# Mus musculus Slc25a18 – Mitochondrial glutamate carrier 2

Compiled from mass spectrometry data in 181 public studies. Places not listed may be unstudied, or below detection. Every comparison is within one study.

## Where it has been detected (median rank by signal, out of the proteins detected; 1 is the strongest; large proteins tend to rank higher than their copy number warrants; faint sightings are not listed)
suprachiasmatic nucleus	rank 110 of 1500 (1 study)
astrocytes	rank 500 of 6800 (2 studies, 170 to 830)
brainstem	rank 430 of 5000 (2 studies, 370 to 490)
cortical cultures	rank 630 of 4200 (1 study)
brain endothelial cells	rank 680 of 4300 (5 studies, 480 to 1600)
hypothalamus	rank 770 of 5000 (8 studies, middle half 670 to 870)
spinal cord	rank 630 of 3300 (5 studies, 470 to 1500)
thalamus	rank 810 of 5200 (2 studies, 790 to 830)
ventral tegmental area	rank 650 of 3200 (1 study)
cortical cultures (Mus musculus with Human alphaherpesvirus 1)	rank 770 of 4100 (1 study)
cortical astrocytes	rank 1000 of 6500 (1 study)
dentate gyrus	rank 880 of 4700 (1 study)
forebrain	rank 1100 of 7600 (1 study)
striatum	rank 1100 of 6500 (5 studies, 200 to 2600)
hippocampal slice culture	rank 610 of 1800 (1 study)
spinal cord neural stem cells	rank 1200 of 5400 (1 study)
spinal cord stem cell cultures	rank 1100 of 4900 (1 study)
brain	rank 1200 of 5100 (41 studies, middle half 1100 to 1700)
olfactory bulb	rank 1100 of 3600 (3 studies, 560 to 1200)
cortical GFP-negative cells	rank 1100 of 3900 (2 studies, 680 to 1600)
hippocampal neurons	rank 1600 of 7300 (2 studies, 900 to 2200)
neural stem cells	rank 960 of 2700 (2 studies, 400 to 1500)
prefrontal cortex	rank 1400 of 5600 (4 studies, 280 to 2800)
microglia	rank 1500 of 6100 (8 studies, middle half 910 to 1800)
cerebellum	rank 1200 of 3500 (12 studies, middle half 1000 to 1300)
medial forebrain bundle	rank 780 of 1500 (1 study)
ventral mesencephalon	rank 850 of 1500 (1 study)
cortico-hippocampal neurons	rank 1400 of 3800 (1 study)
hippocampus	rank 1500 of 4300 (36 studies, middle half 1200 to 2000)
cerebral cortex	rank 1600 of 5000 (13 studies, middle half 1300 to 2000)
cortex	rank 1600 of 4200 (3 studies, 150 to 1900)
dentate gyrus granule cell layer	rank 1600 of 3700 (1 study)
corpus callosum	rank 1900 of 5100 (2 studies, 1700 to 2200)
frontal cortex	rank 2100 of 5400 (2 studies, 1200 to 2900)
hippocampal CA pyramidal cell layer	rank 1800 of 3800 (1 study)
testis	rank 2600 of 7200 (5 studies, 900 to 4000)
spinal cord macrophages	rank 2900 of 8400 (1 study)
medial prefrontal cortex	rank 1600 of 2400 (1 study)
nucleus accumbens	rank 2000 of 3400 (2 studies, 930 to 3000)
cortical neurons	rank 2700 of 5800 (2 studies, 2600 to 2700)
cultured microglia	rank 3100 of 7000 (1 study)
BV-2 cells	rank 3500 of 8100 (1 study)
submandibular gland	rank 2400 of 3900 (1 study)
midbrain	rank 2900 of 5100 (1 study)
kidney	rank 4700 of 11000 (1 study)
hippocampal graft (Homo sapiens with Mus musculus)	rank 4600 of 7600 (1 study)
ovary	rank 4700 of 7900 (1 study)
primary neurons	rank 5600 of 9200 (1 study)

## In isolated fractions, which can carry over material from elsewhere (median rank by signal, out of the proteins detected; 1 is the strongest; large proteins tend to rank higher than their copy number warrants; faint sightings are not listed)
cerebral cortex, synaptosomes	rank 150 of 8100 (1 study)
striatum, synaptosomes	rank 460 of 7800 (1 study)
hippocampus, synaptosomes	rank 460 of 5600 (2 studies, 130 to 780)
hippocampus, autophagic vesicles	rank 290 of 1800 (1 study)
inferior colliculus, synaptosome-enriched P2 fraction	rank 460 of 4700 (1 study)
prefrontal cortex, synaptic membranes	rank 510 of 3100 (1 study)
cerebral cortex, cytosol	rank 890 of 8200 (1 study)
spinal cord, insoluble fraction	rank 650 of 3800 (1 study)
brain, mitochondria	rank 560 of 2400 (3 studies, 270 to 690)
brain, membranes	rank 770 of 3900 (3 studies, 760 to 890)
hippocampus, synaptic membranes	rank 720 of 2900 (1 study)
striatum, synaptic membranes	rank 690 of 2700 (2 studies, 600 to 780)
brain, synaptoneurosomes	rank 980 of 4300 (1 study)
cerebral cortex, synaptoneurosomes	rank 2300 of 8600 (1 study)

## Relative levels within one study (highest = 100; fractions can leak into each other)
brain 100, liver 17, kidney 14
microglia 100, cultured microglia 28, BV-2 cells 24
brain 100, liver 22, kidney 19
brain 100

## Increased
4 weeks vs 1 week of age, in brain of C57BL/6J mice: 1.9x (n=9)
lysolecithin lesion at 14 dpi vs no injection, in corpus callosum of mice: 1.7x (n=5)
rd10 (vehicle-treated) vs normal C57BL/6J, in neural retina of mice at postnatal day 18: 1.6x (n=4)
glutamatergic neuron-specific Fbxo7 knockout vs wild type, in synaptic membrane fraction from striatum of mice: 2.8x (n=3)
human aromatase overexpression (AROM+) vs wild type, in testis of 11-month-old male mice: 2.7x (n=3)
Mov10l1 conditional knockout vs littermate control, in testes of adult mice: 1.6x (n=5)
NHWD870 (4 mg/kg, 3 weeks) vs untreated, in testis of six-week-old male C57 mice: 1.4x (n=3)

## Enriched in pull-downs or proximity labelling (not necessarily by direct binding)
astrocyte TurboID endfoot pull-down vs tdTomato control pull-down, both PBS-injected, in streptavidin pull-downs of biotinylated proteins from isolated cortical blood vessels of adult mice with astrocyte-specific AAV expression: 2.3x (n=3)

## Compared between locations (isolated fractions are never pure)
brain capillary fraction vs whole brain lysate, in Mus musculus: 4.7x lower (n=4)
GFP-positive interneurons vs GFP-negative cells, both from sham mice, in Mus musculus: 3x lower (n=6)
GFP-positive interneurons vs GFP-negative cells, both sham, in Mus musculus: 4.2x lower (n=6)
kidney vs brain, in Mus musculus: 7.4x lower (n=2)
kidney vs brain, in Mus musculus: 5.4x lower (n=2)
liver vs brain, in Mus musculus: 5.8x lower (n=2)
liver vs brain, in Mus musculus: 4.6x lower (n=2)
nucleus vs cytosol, in mouse neural stem cells: 26x higher (n=4)